**At5g07030 (Peptidase A1 domain-containing protein) in Arabidopsis thaliana**

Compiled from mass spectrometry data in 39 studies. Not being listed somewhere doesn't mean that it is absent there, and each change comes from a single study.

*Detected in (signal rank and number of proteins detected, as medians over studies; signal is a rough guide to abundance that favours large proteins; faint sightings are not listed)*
- root [no. 130 of 6600 (5 studies, 47 to 150)]
- shoot [no. 190 of 4800 (4 studies, 160 to 440)]
- dry seed [no. 200 of 2800 (1 study)]
- seed [no. 140 of 1000 (1 study)]
- rosette [no. 610 of 4600 (2 studies, 540 to 690)]
- seedling [no. 610 of 4300 (13 studies, middle half 530 to 800)]
- seedling (Arabidopsis thaliana with Actinacidiphila bryophytorum) [no. 560 of 2400 (1 study)]
- seedling (Arabidopsis thaliana with Actinacidiphila cocklensis) [no. 570 of 2400 (1 study)]
- whole plant [no. 920 of 4500 (4 studies, 290 to 2400)]
- leaf [no. 760 of 2800 (6 studies, 39 to 1500)]

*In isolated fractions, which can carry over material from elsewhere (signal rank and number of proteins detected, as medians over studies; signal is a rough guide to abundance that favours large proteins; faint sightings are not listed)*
- rosette, apoplast [no. 10 of 820 (1 study)]
- leaf, cell wall [no. 71 of 2300 (1 study)]
- leaf apoplast, apoplastic fluid [no. 110 of 1400 (2 studies, 32 to 200)]
- leaf apoplast, apoplastic fluid (Arabidopsis thaliana with Albugo laibachii) [no. 260 of 2000 (1 study)]
- leaf apoplast, apoplastic fluid (Arabidopsis thaliana with Albugo candida) [no. 310 of 2000 (1 study)]

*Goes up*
- 72 h white light vs 0 h (etiolated), in whole seedlings of Arabidopsis thaliana Col-0 grown 3 days in the dark: 1.7-fold (n=3)
- 96 h white light vs 0 h (etiolated), in whole seedlings of Arabidopsis thaliana Col-0 grown 3 days in the dark: 1.7-fold (n=3)

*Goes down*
- gun1-101 clpc1 double mutant (20 days) vs wild type (11 days), in seedlings of Arabidopsis thaliana Col-0: 1.7-fold (n=3)
- 150 mM NaCl for 2 days vs untreated, in Col-0, in seedlings of Arabidopsis thaliana Col-0: 1.8-fold (n=3)
- chs5 mutant vs Col-0 wild type, both mock-inoculated, in axenic Arabidopsis thaliana seedlings grown in vitro for 24 days: 1.6-fold (n=3)
- proUBQ10::sfGFP-MfnG (OMY-producing) vs wild type, in shoots of 14-day-old Arabidopsis thaliana seedlings grown on MS Gelzan plates: 1.9-fold (n=3)
- nitrogen starvation vs control with nitrogen, in Arabidopsis thaliana Col-0 plants: 4.9-fold (n=4)
- carbon starvation vs control with carbon, in atg5 knockout, in Arabidopsis thaliana plants: 5.7-fold (n=4)
- nitrogen starvation vs control with nitrogen, in atg5 knockout, in Arabidopsis thaliana plants: 11-fold (n=4)
- nitrogen starvation vs control with nitrogen, in atg7 knockout, in Arabidopsis thaliana plants: 8.2-fold (n=4); this study has 2 more such comparisons

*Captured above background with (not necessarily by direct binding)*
- NRPD1-3xFLAG pull-down vs nrpd1-3 mutant without tag, in anti-FLAG pull-downs from flowers of Arabidopsis thaliana: 3.3-fold (n=3)
- GBPL3-TurboID-3HA pull-down vs wild-type control pull-down, in streptavidin pull-downs from biotin-treated 7-day-old Arabidopsis thaliana seedlings: quantified only in GBPL3 bait (n=2)
- AtGRP7 RNA bait pull-down vs empty beads, in AtGRP7 RNA-bait pull-downs from nuclear protein extract of Arabidopsis thaliana seedlings vs empty-bead pull-downs from nuclear protein extract of Arabidopsis thaliana seedlings: 3.2-fold (n=4)
- pri-miR159a stem-loop RNA pull-down vs empty beads, in streptavidin bead pull-downs of nucleoplasmic extracts from aerial parts of 14-day-old Arabidopsis thaliana Col-0 plants: 4.3-fold (n=4)